**NDUFA9 (NADH dehydrogenase [ubiquinone] 1 alpha subcomplex subunit 9, mitochondrial) in Homo sapiens [Q16795] (entries 1 to 281 of 1126)**

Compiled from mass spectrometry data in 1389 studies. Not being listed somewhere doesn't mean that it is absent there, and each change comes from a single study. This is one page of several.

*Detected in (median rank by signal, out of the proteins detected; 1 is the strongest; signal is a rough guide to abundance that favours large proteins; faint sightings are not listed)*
  right ventricle myocardium: rank 69 of 2600 (1 study)
  left ventricle: rank 110 of 5000 (5 studies, 56 to 230)
  interventricular septum: rank 120 of 5400 (1 study)
  NCI-H660 cells: rank 180 of 9500 (1 study)
  heart left ventricle: rank 110 of 3100 (5 studies, 49 to 240)
  prostate tumor orthograft (Homo sapiens with Mus musculus): rank 130 of 3000 (1 study)
  OV231 cells: rank 200 of 7200 (1 study)
  left ventricle myocardium: rank 140 of 2700 (3 studies, 100 to 400)
  CA1 region of hippocampus: rank 250 of 5300 (1 study)
  perirhinal cortex: rank 260 of 4900 (1 study)
  right atrial appendage: rank 240 of 3900 (1 study)
  left atrium: rank 280 of 5300 (1 study)
  jejunal enterocytes: rank 310 of 6200 (1 study)
  cerebellum: rank 240 of 3700 (5 studies, 230 to 660)
  premotor cortex: rank 240 of 3700 (1 study)
  occipital artery: rank 260 of 4200 (1 study)
  muscle-tendon tissue: rank 240 of 3000 (1 study)
  entorhinal cortex: rank 310 of 4800 (1 study)
  skin tumor: rank 370 of 6500 (1 study)
  sensorimotor cortex: rank 270 of 3200 (1 study)
  heart: rank 230 of 2400 (6 studies, 140 to 780)
  right atrium: rank 350 of 5200 (2 studies, 240 to 460)
  kidney cortex: rank 330 of 4600 (2 studies, 260 to 400)
  soleus muscle: rank 330 of 4700 (2 studies, 100 to 560)
  brainstem: rank 320 of 4000 (1 study)
  kidney: rank 280 of 3000 (9 studies, middle half 250 to 440)
  temporal artery: rank 340 of 4200 (1 study)
  craniopharyngioma: rank 320 of 3600 (1 study)
  hippocampal graft (Homo sapiens with Mus musculus): rank 460 of 7600 (1 study)
  myocardium: rank 290 of 2800 (1 study)
  kidney tubulointerstitium: rank 460 of 6800 (1 study)
  PEO1 cells: rank 440 of 6300 (1 study)
  Merkel cell carcinoma xenograft tumor (Homo sapiens with Mus musculus): rank 590 of 11000 (1 study)
  occipital cortex: rank 350 of 3800 (1 study)
  middle temporal gyrus: rank 330 of 3200 (1 study)
  jejunal mucosa: rank 470 of 6400 (1 study)
  skeletal muscle: rank 280 of 2100 (17 studies, middle half 210 to 320)
  temporal cortex: rank 430 of 4800 (2 studies, 390 to 480)
  chorionic villi: rank 240 of 1500 (1 study)
  brain: rank 420 of 4300 (6 studies, 180 to 580)
  NUGC-4 cells: rank 310 of 2300 (1 study)
  bile duct: rank 440 of 4600 (1 study)
  cerebral cortex: rank 490 of 5500 (5 studies, 270 to 520)
  cultured adipocytes: rank 520 of 6000 (1 study)
  iPSC-derived cardiomyocytes: rank 520 of 6000 (7 studies, 410 to 1500)
  PeTa cells: rank 410 of 3700 (1 study)
  skeletal muscle fibers: rank 320 of 2200 (7 studies, 170 to 590)
  anterior lens capsule: rank 510 of 5500 (1 study)
  prefrontal cortex: rank 490 of 5000 (2 studies, 190 to 780)
  colon goblet cells: rank 570 of 6800 (1 study)
  parietal cortex: rank 420 of 3700 (1 study)
  adrenal medulla: rank 350 of 2400 (1 study)
  primary hepatocytes: rank 500 of 4900 (3 studies, 490 to 700)
  dentate gyrus: rank 500 of 4900 (1 study)
  hepatocytes: rank 430 of 3500 (7 studies, 380 to 820)
  AML blasts: rank 550 of 5800 (2 studies, 270 to 830)
  bronchoalveolar lavage fluid: rank 490 of 4600 (1 study)
  lung microvascular endothelial cells: rank 500 of 4600 (1 study)
  PSN1 cells: rank 700 of 8900 (1 study)
  MKN45 cells: rank 370 of 2400 (1 study)
  cerebellar cortex: rank 290 of 1500 (1 study)
  type 1 skeletal muscle fibers: rank 330 of 1900 (1 study)
  intestinal organoid monolayers (Homo sapiens with microbial community): rank 600 of 6300 (1 study)
  type 2 skeletal muscle fibers: rank 340 of 1900 (1 study)
  transplanted colon organoids: rank 550 of 4700 (1 study)
  iPSC-derived endothelial cells: rank 660 of 6700 (1 study)
  cardiac organoids: rank 590 of 5200 (2 studies, 270 to 910)
  hippocampus: rank 520 of 4100 (4 studies, 260 to 580)
  organotypic epidermis: rank 670 of 6700 (1 study)
  adrenal gland: rank 650 of 6300 (3 studies, 240 to 1100)
  OV81.2 cells: rank 710 of 7200 (1 study)
  Burkitt lymphoma tumor: rank 590 of 4900 (1 study)
  pancreatic cancer cells: rank 670 of 6300 (3 studies, 370 to 1600)
  D283 Med cells: rank 830 of 9600 (1 study)
  low-grade serous ovarian cancer cells: rank 500 of 3400 (1 study)
  HSC-6 cells: rank 490 of 3200 (1 study)
  retina: rank 550 of 4100 (2 studies, 350 to 750)
  HMC3 cells: rank 780 of 8100 (2 studies, 720 to 840)
  patient-derived tumoroids: rank 710 of 6600 (1 study)
  liver sinusoidal endothelial cells: rank 720 of 6800 (1 study)
  colorectal cancer organoids: rank 690 of 6200 (3 studies, 620 to 1500)
  jejunal enteroids: rank 720 of 6700 (1 study)
  peripheral blood AML blasts: rank 660 of 5500 (1 study)
  MEG-01 cells: rank 760 of 7300 (2 studies, 670 to 850)
  urothelial tumoroids: rank 550 of 3800 (1 study)
  iPSC-derived cardioids: rank 600 of 4600 (1 study)
  diffuse intrinsic pontine glioma cells: rank 460 of 2600 (1 study)
  Purkinje cells: rank 520 of 3400 (1 study)
  kidney tubules: rank 630 of 5000 (1 study)
  substantia nigra: rank 510 of 3200 (4 studies, 210 to 910)
  pancreatic islets: rank 750 of 6900 (1 study)
  iPSC-derived dopaminergic neurons: rank 850 of 8800 (1 study)
  CD4+CCR6+ T cells: rank 640 of 5000 (1 study)
  differentiated neural progenitor cells: rank 710 of 5900 (1 study)
  peripheral blood leukemia cells: rank 690 of 5600 (3 studies, 660 to 930)
  SEM cells: rank 840 of 8100 (1 study)
  HEK293T cells (Homo sapiens with Severe acute respiratory syndrome coronavirus 2): rank 670 of 5200 (1 study)
  pancreas: rank 630 of 4500 (5 studies, 480 to 1000)
  KYSE-270 cells: rank 860 of 8300 (1 study)
  A549 cells (Homo sapiens with Influenza B virus): rank 690 of 5300 (1 study)
  Ewing sarcoma xenograft tumors (Homo sapiens with Mus musculus): rank 710 of 5600 (1 study)
  intestinal epithelial cell monolayers: rank 710 of 5500 (1 study)
  bladder cancer cell lines: rank 670 of 4900 (1 study)
  TT cells: rank 870 of 8100 (1 study)
  T-REx-293 cells: rank 810 of 7100 (2 studies, 640 to 990)
  enteroids: rank 770 of 6300 (1 study)
  HEK293 Flp-In cells: rank 900 of 8400 (1 study)
  nasal epithelium ALI culture: rank 640 of 4300 (1 study)
  CD4+ T cells: rank 860 of 7700 (3 studies, 300 to 1900)
  nasal epithelium ALI culture (Homo sapiens with Severe acute respiratory syndrome coronavirus 2): rank 650 of 4300 (1 study)
  cultured cancer cells: rank 910 of 8300 (1 study)
  prostate cancer organoids: rank 840 of 7100 (1 study)
  mobilized peripheral blood CD34+ cells: rank 910 of 8300 (1 study)
  cancer cell lines: rank 850 of 6900 (2 studies, 820 to 880)
  synovial membrane: rank 860 of 7000 (1 study)
  NCI-H23 cells: rank 760 of 5400 (2 studies, 350 to 1200)
  glioma stem cells: rank 860 of 7000 (3 studies, 720 to 1900)
  temporal lobe: rank 640 of 3800 (1 study)
  SW1463 cells: rank 960 of 8600 (1 study)
  iris: rank 550 of 2800 (1 study)
  U-87 MG cells: rank 750 of 5200 (4 studies, 530 to 1300)
  colon organoids: rank 780 of 5400 (2 studies, 710 to 840)
  N/TERT-1 keratinocytes: rank 880 of 6900 (1 study)
  A549-hACE2 cells: rank 880 of 6700 (1 study)
  hepatic stellate cells: rank 860 of 6400 (1 study)
  Flp-In T-REx 293 cells: rank 980 of 8300 (1 study)
  frontal cortex: rank 650 of 3700 (5 studies, 350 to 2200)
  valve interstitial cells: rank 940 of 7600 (1 study)
  cholangiocytes: rank 930 of 7500 (1 study)
  endothelial colony forming cells: rank 990 of 8300 (1 study)
  Calu-3 cells: rank 930 of 7400 (2 studies, 930 to 940)
  liver spheroids: rank 660 of 3700 (2 studies, 490 to 830)
  HMy2.C1R cells: rank 960 of 7700 (1 study)
  A549 cells (Homo sapiens with Influenza A virus): rank 920 of 7100 (4 studies, 850 to 2100)
  exocrine pancreas: rank 830 of 5800 (2 studies, 750 to 910)
  VCaP cells: rank 860 of 6300 (2 studies, 680 to 1000)
  colon mucosa: rank 670 of 3700 (4 studies, 510 to 860)
  cancer-associated fibroblasts: rank 900 of 6700 (2 studies, 880 to 910)
  K029A cells: rank 870 of 6300 (1 study)
  LP-1 cells: rank 1000 of 8100 (1 study)
  proximal tubular epithelial cells: rank 890 of 6400 (1 study)
  SK-BR-3 cells: rank 750 of 4400 (2 studies, 570 to 930)
  induced neurons: rank 860 of 5900 (5 studies, 640 to 2900)
  liver: rank 770 of 4700 (21 studies, middle half 640 to 930)
  H4 cells: rank 810 of 5100 (1 study)
  KM12 cells: rank 840 of 5500 (2 studies, 520 to 1200)
  iPSC-derived neurons: rank 940 of 6800 (6 studies, 470 to 1800)
  leukemic stem/progenitor cells: rank 1000 of 7800 (1 study)
  kidney endothelial cells: rank 1100 of 8500 (1 study)
  ChiPS4 cells: rank 720 of 3900 (1 study)
  HFF-1 cells (Homo sapiens with Human betaherpesvirus 5): rank 830 of 5100 (1 study)
  A549-hACE2 cells (Homo sapiens with Severe acute respiratory syndrome coronavirus 2): rank 960 of 6700 (1 study)
  SaOS-2 cells: rank 980 of 7000 (1 study)
  HepAD38 cells: rank 780 of 4400 (1 study)
  iPSC-derived neuronal cells: rank 1000 of 7600 (1 study)
  high-grade glioma: rank 800 of 4600 (1 study)
  iPSC-derived neural cells: rank 1100 of 8300 (1 study)
  SNU-C5 cells (Homo sapiens with Escherichia coli): rank 1100 of 9100 (1 study)
  A673 cells: rank 920 of 5900 (2 studies, 630 to 1200)
  nasal mucosa: rank 750 of 4000 (1 study)
  medulloblastoma: rank 1000 of 7700 (2 studies, 810 to 1300)
  astrocytes (Homo sapiens with Human immunodeficiency virus 1 with Severe acute respiratory syndrome coronavirus 2): rank 890 of 5600 (1 study)
  CD8+ T cell clones: rank 640 of 2800 (1 study)
  QBI-293 cells: rank 1000 of 7000 (1 study)
  hepatocyte spheroids: rank 680 of 3200 (3 studies, 650 to 1000)
  lung endothelial cells: rank 1100 of 8500 (1 study)
  astrocytes (Homo sapiens with Severe acute respiratory syndrome coronavirus 2): rank 900 of 5600 (1 study)
  DKFZ-BT66 cells: rank 920 of 5700 (1 study)
  paraganglioma: rank 710 of 3500 (1 study)
  monocytes (Homo sapiens with Zika virus): rank 650 of 2800 (1 study)
  adipocytes: rank 740 of 3700 (2 studies, 720 to 780)
  astrocytes: rank 850 of 4800 (2 studies, 750 to 960)
  vertebra bone marrow: rank 910 of 5400 (1 study)
  dermal microvascular endothelial cells: rank 1000 of 6700 (2 studies)
  Hep3B2.1-7 cells: rank 1000 of 6600 (1 study)
  A549 cells (Homo sapiens with Human adenovirus C serotype 5): rank 930 of 5600 (1 study)
  placental villi (Homo sapiens with Zika virus): rank 710 of 3200 (1 study)
  LS1034 cells: rank 1100 of 7900 (1 study)
  iPSC-derived cardiac cells: rank 1000 of 6800 (1 study)
  prostate cancer cells: rank 1100 of 7100 (3 studies, 530 to 1200)
  iPSC-derived midbrain dopaminergic neurons: rank 1000 of 6800 (2 studies, 860 to 1200)
  LS180 cells: rank 1300 of 11000 (1 study)
  OPM-2 cells: rank 1200 of 8100 (1 study)
  T24 cells: rank 1000 of 6400 (2 studies, 840 to 1200)
  143B cells: rank 870 of 4500 (1 study)
  colon cancer cells: rank 1000 of 6100 (1 study)
  Ewing sarcoma cells: rank 1100 of 7300 (1 study)
  MCF7 and T47D cells: rank 1100 of 7400 (1 study)
  brain endothelial cells: rank 1200 of 8500 (1 study)
  Calu-3 cells (Homo sapiens with Severe acute respiratory syndrome coronavirus 2): rank 1100 of 7400 (4 studies, 960 to 1400)
  glomerulus: rank 710 of 2900 (2 studies, 700 to 720)
  293T cells (Homo sapiens with Severe acute respiratory syndrome coronavirus 2): rank 1100 of 7600 (1 study)
  iPSC-derived podocytes: rank 760 of 3400 (1 study)
  motor cortex: rank 720 of 3000 (1 study)
  pericytes: rank 1100 of 6500 (1 study)
  AMO-1 cells: rank 960 of 5300 (1 study)
  mesangial cells: rank 1100 of 6800 (1 study)
  1BR3-hTERT cells: rank 1100 of 7400 (1 study)
  RT-112 cells: rank 680 of 2600 (1 study)
  cardiac microtissue: rank 760 of 3300 (1 study)
  MUTZ-3 cells: rank 870 of 4200 (1 study)
  MDA-MB-231-LM2 cells: rank 1000 of 5600 (1 study)
  acute myeloid leukemia cells: rank 880 of 4300 (1 study)
  WaGa cells (Homo sapiens with Merkel cell polyomavirus): rank 870 of 4200 (1 study)
  thoracic aorta: rank 1100 of 6800 (1 study)
  urothelial tumor cells: rank 830 of 3700 (1 study)
  BT12 cells: rank 660 of 2400 (1 study)
  liver endothelial cells: rank 1200 of 8400 (1 study)
  placental villi: rank 770 of 3200 (1 study)
  HepG2 cells: rank 1100 of 6000 (20 studies, middle half 870 to 1200)
  pelvis bone marrow: rank 1000 of 5500 (1 study)
  visceral adipose tissue: rank 660 of 2400 (2 studies, 570 to 760)
  peripheral blood leukocytes: rank 870 of 4100 (1 study)
  fibroblasts: rank 1000 of 5700 (6 studies, 750 to 2800)
  HFE145 cells: rank 670 of 2400 (1 study)
  PNT1A cells: rank 1000 of 5300 (1 study)
  SNU-C5 cells: rank 1200 of 8000 (1 study)
  esophagus: rank 940 of 4600 (4 studies, 320 to 1600)
  Huh7 cells (Homo sapiens with SARS coronavirus): rank 1100 of 6500 (1 study)
  internal thoracic artery endothelial cells: rank 770 of 3000 (1 study)
  HFF cells infected with parasites (Toxoplasma gondii with Homo sapiens): rank 890 of 4000 (1 study)
  neural stem cells: rank 1300 of 8400 (2 studies, 1000 to 1500)
  naive T cells: rank 1000 of 5400 (1 study)
  DKFZ-BT40 cells: rank 1100 of 5600 (1 study)
  epithelial cells: rank 750 of 2900 (1 study)
  OVCAR-3 cells: rank 1300 of 8700 (2 studies, 420 to 2200)
  olfactory bulb: rank 780 of 3000 (2 studies, 610 to 950)
  breast tumor: rank 910 of 4100 (7 studies, 260 to 2800)
  lymphoblastoid cells: rank 850 of 3600 (2 studies, 810 to 900)
  A549 cells (Homo sapiens with Simian adenovirus Y25 with Severe acute respiratory syndrome coronavirus 2): rank 1100 of 6400 (1 study)
  pancreatic β-like cell spheroids: rank 690 of 2400 (1 study)
  SW1990 cells: rank 1200 of 7000 (1 study)
  SK-MEL-239 cells: rank 980 of 4700 (1 study)
  LNCaP cells: rank 1000 of 5000 (8 studies, middle half 770 to 1400)
  gastric cancer cell lines: rank 1200 of 7500 (1 study)
  liver metastasis: rank 1200 of 7000 (1 study)
  sputum: rank 730 of 2600 (1 study)
  HD-MB03 cells: rank 950 of 4300 (2 studies, 940 to 960)
  lung adenocarcinoma cells: rank 1200 of 7100 (2 studies, 1100 to 1400)
  A549 cells: rank 1100 of 6300 (28 studies, middle half 990 to 1300)
  bone marrow plasma cells: rank 1000 of 4900 (2 studies, 390 to 1600)
  MCF10A cells: rank 1100 of 5600 (9 studies, middle half 840 to 1400)
  exocrine pancreas parenchyma: rank 720 of 2500 (1 study)
  CD8+ T cells: rank 770 of 2800 (2 studies, 630 to 910)
  medulloblastoma tumor: rank 1300 of 8300 (1 study)
  brown adipocytes: rank 810 of 3100 (1 study)
  induced pluripotent stem cells: rank 1300 of 7300 (17 studies, middle half 1100 to 1600)
  blood outgrowth endothelial cells: rank 1300 of 8300 (1 study)
  subcutaneous adipose tissue: rank 930 of 3900 (3 studies, 770 to 1300)
  teratoma: rank 860 of 3400 (1 study)
  osteoblasts: rank 1200 of 7100 (1 study)
  osteosarcoma cells: rank 1200 of 7100 (1 study)
  EGI-1 cells: rank 1100 of 5800 (1 study)
  LUHMES cells: rank 1000 of 4700 (2 studies, 830 to 1200)
  H441 cells: rank 1300 of 7600 (3 studies, 1300 to 2000)
  stem cell-derived cardiomyocyte aggregates: rank 940 of 4000 (1 study)
  cardiac endothelial cells: rank 1400 of 8400 (1 study)
  22Rv1 cells: rank 1100 of 5100 (8 studies, middle half 750 to 1500)
  VL-17A cells: rank 1200 of 6100 (1 study)
  Expi293F cells: rank 880 of 3400 (1 study)
  cortical organoids: rank 1100 of 4900 (4 studies, 660 to 1600)
  293T cells: rank 1100 of 5400 (2 studies)
  colon: rank 1000 of 4300 (9 studies, middle half 750 to 1300)
  MelJuSo cells: rank 1100 of 5000 (2 studies, 880 to 1300)
  glomeruli: rank 960 of 4000 (2 studies, 680 to 1200)
  white matter: rank 680 of 2000 (6 studies, 270 to 1200)
  Panc-1 cells: rank 1200 of 6600 (5 studies, 920 to 2700)
  olfactory mucosa: rank 880 of 3300 (1 study)
  OKF6/TERT1 cells: rank 990 of 4100 (1 study)
  HBLAK cells: rank 750 of 2400 (1 study)
  A2780 cells: rank 1200 of 6100 (4 studies, 840 to 1500)
  MCF7-TR cells: rank 860 of 3100 (1 study)
  HUVEC: rank 1200 of 6300 (6 studies, 510 to 2400)
  cervical squamous cell carcinoma cells: rank 1200 of 6300 (1 study)
  SK-HEP-1 cells: rank 930 of 3600 (1 study)
  VM-Cub-1 cells: rank 750 of 2400 (1 study)
  CD34+ bone marrow cells: rank 990 of 4100 (1 study)
  oocytes: rank 680 of 1900 (1 study)
  MEL202 R625G-DEG cells: rank 1400 of 7900 (1 study)
  BE(2)-C cells: rank 1200 of 5400 (2 studies, 580 to 1700)
  giant cell tumor of bone cells: rank 1300 of 7000 (1 study)